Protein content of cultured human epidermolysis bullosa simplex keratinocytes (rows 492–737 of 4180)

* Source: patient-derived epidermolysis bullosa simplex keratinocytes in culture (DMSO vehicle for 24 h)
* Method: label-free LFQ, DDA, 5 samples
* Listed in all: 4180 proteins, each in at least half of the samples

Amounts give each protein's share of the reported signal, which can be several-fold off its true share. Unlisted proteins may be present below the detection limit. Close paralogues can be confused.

NUP93: 420 ppm; CKB: 420 ppm; IDH1: 420 ppm; COLGALT1: 420 ppm; DYNLL2: 410 ppm; SF3B1: 410 ppm; LGALS3: 410 ppm; PPP2CA: 410 ppm; NANS: 410 ppm; PSME1: 410 ppm; MARS1: 410 ppm; UBR4: 410 ppm; DBI: 410 ppm; PSMC5: 410 ppm; MYO1C: 400 ppm.
KHSRP: 400 ppm; PDCD5: 400 ppm; PLAA: 400 ppm; U2AF2: 400 ppm; RANGAP1: 400 ppm; RPS10: 400 ppm; TNPO1: 400 ppm; PDCD6IP: 400 ppm; CKMT1A: 400 ppm; LGALS7: 400 ppm; HYOU1: 400 ppm; UBE2N/UBE2NL: 400 ppm; PSMC6: 400 ppm; HSPA6/HSPA7: 400 ppm; RPL23: 390 ppm.
RPL31: 390 ppm; PSMD12: 390 ppm; RRBP1: 390 ppm; RPL35A: 390 ppm; PAFAH1B1: 390 ppm; PSMB2: 390 ppm; SNRNP70: 390 ppm; CDK1: 390 ppm; CYCS: 390 ppm; RAB7A: 380 ppm; CAB39: 380 ppm; TFRC: 380 ppm; DNM2: 380 ppm; ARPC2: 380 ppm; HNRNPAB: 380 ppm.
ACTR1A: 380 ppm; CNN2: 380 ppm; EIF4G2: 380 ppm; ZYX: 380 ppm; PCMT1: 380 ppm; FH: 380 ppm; ANXA4: 380 ppm; G6PD: 380 ppm; SRSF7: 380 ppm; CTNND1: 380 ppm; CALD1: 370 ppm; EIF4A3: 370 ppm; UAP1: 370 ppm; PAK2: 370 ppm; LAP3: 370 ppm.
ACO1: 370 ppm; NAP1L4: 370 ppm; PSME2: 370 ppm; NPEPPS: 370 ppm; PTPN1: 370 ppm; ARHGAP1: 370 ppm; PFKL: 370 ppm; SEPTIN7: 370 ppm; ACTR2: 370 ppm; LAD1: 370 ppm; RPS6KA1: 360 ppm; PSMA4: 360 ppm; DUT: 360 ppm; SRGAP2: 360 ppm; HMGCS1: 360 ppm.
ANP32A: 360 ppm; PCNA: 360 ppm; HNRNPR: 360 ppm; PABPC4: 360 ppm; TALDO1: 360 ppm; VAPA: 360 ppm; FAU: 360 ppm; SORD: 350 ppm; GLRX3: 350 ppm; ADAR: 350 ppm; HADHB: 350 ppm; EFHD2: 350 ppm; CPNE3: 350 ppm; ATP2A2: 340 ppm; TUBB8/TUBB8B: 340 ppm.
RALY: 340 ppm; PALLD: 340 ppm; CRIP2: 340 ppm; TWF1: 340 ppm; HNRNPH3: 340 ppm; RPL35: 340 ppm; ECPAS: 340 ppm; RTN4: 340 ppm; CNN3: 340 ppm; VASP: 340 ppm; ACOT7: 340 ppm; HDGF: 340 ppm; MACF1: 340 ppm; NUTF2: 340 ppm; QARS1: 340 ppm.
USP14: 340 ppm; ACACA: 340 ppm; SLC25A3: 340 ppm; PUF60: 340 ppm; EIF4B: 340 ppm; USO1: 340 ppm; TUBA1A/TUBA3D/TUBA3C: 330 ppm; DBN1: 330 ppm; PRPS2: 330 ppm; VAT1: 330 ppm; UQCRC1: 330 ppm; EIF3M: 330 ppm; RDX: 330 ppm; TRIM25: 330 ppm; NME1: 330 ppm.
NSFL1C: 330 ppm; PAFAH1B3: 330 ppm; TAF15: 330 ppm; ETFA: 330 ppm; ADK: 330 ppm; PSMD5: 330 ppm; NAMPT: 330 ppm; PSMA2: 330 ppm; ASNS: 320 ppm; ALYREF: 320 ppm; CSNK2A1/CSNK2A3: 320 ppm; STOML2: 320 ppm; FKBP5: 320 ppm; ALDH7A1: 320 ppm; TJP1: 320 ppm.
TXNDC5: 320 ppm; MAPK1: 320 ppm; TSN: 320 ppm; S100A14: 320 ppm; PKP3: 320 ppm; NUMA1: 320 ppm; SKP1: 320 ppm; COL17A1: 320 ppm; AK2: 320 ppm; ANXA11: 310 ppm; OTUB1: 310 ppm; LRRC59: 310 ppm; RBMX: 310 ppm; CD44: 310 ppm; DLD: 310 ppm.
ERP44: 310 ppm; FGFBP1: 310 ppm; TNKS1BP1: 310 ppm; PRDX3: 310 ppm; FARSA: 310 ppm; AS3MT: 310 ppm; SERPINB6: 310 ppm; H4C1: 310 ppm; NUDT5: 310 ppm; ANXA7: 310 ppm; PFKM: 310 ppm; OAT: 310 ppm; TJP2: 310 ppm; RPL34: 310 ppm; PDLIM5: 310 ppm.
MTPN: 310 ppm; SRP72: 310 ppm; NCKAP1: 300 ppm; RAP1GDS1: 300 ppm; SUMO2: 300 ppm; PRMT5: 300 ppm; CHD4: 300 ppm; PSMD7: 300 ppm; PPP2R2A: 300 ppm; TMED10: 300 ppm; DSG2: 300 ppm; RNPEP: 300 ppm; CSRP1: 300 ppm; BUB3: 300 ppm; SF3A3: 300 ppm.
SAFB: 300 ppm; MAP2K1: 300 ppm; AHSA1: 300 ppm; CDC42: 300 ppm; RAB1A: 300 ppm; SRM: 300 ppm; TPD52L2: 300 ppm; TBCB: 300 ppm; RPL24: 300 ppm; SMS: 300 ppm; ANP32B: 300 ppm; CTNNB1: 300 ppm; PDLIM7: 300 ppm; METAP1: 300 ppm; RBBP4: 290 ppm.
PSMB3: 290 ppm; NASP: 290 ppm; PITPNB: 290 ppm; USP5: 290 ppm; FBL: 290 ppm; MCM7: 290 ppm; RAD23B: 290 ppm; RCN1: 290 ppm; FDFT1: 290 ppm; STAU1: 290 ppm; ATAD3A: 290 ppm; UBA2: 290 ppm; MVD: 290 ppm; EIF3F: 290 ppm; MCM4: 290 ppm.
SAR1A: 290 ppm; G3BP2: 290 ppm; RAB11B/RAB11A: 290 ppm; CAST: 290 ppm; SEPTIN11: 290 ppm; RSL1D1: 290 ppm; SNRPD3: 290 ppm; RANBP2: 290 ppm; GRHPR: 280 ppm; KPNA6: 280 ppm; RAB6A/RAB6B: 280 ppm; H3C15/H3C1/H3-3A/…: 280 ppm; UBA52/UBB/UBC: 280 ppm; EIF1AX/EIF1AY: 280 ppm; EIF2AK2: 280 ppm.
CYFIP1: 280 ppm; PLOD1: 280 ppm; CYB5R3: 280 ppm; PDXK: 280 ppm; THBS1: 280 ppm; PRRC2C: 280 ppm; ESYT1: 280 ppm; RIGI: 280 ppm; SMC4: 280 ppm; BAG3: 280 ppm; SEC31A: 280 ppm; RAB2A: 280 ppm; ACSS2: 280 ppm; RAC2: 280 ppm; SEPTIN10: 280 ppm.
RBM39: 280 ppm; IFIT3: 280 ppm; ACAT1: 270 ppm; THRAP3: 270 ppm; SNRPN/SNRPB: 270 ppm; HUWE1: 270 ppm.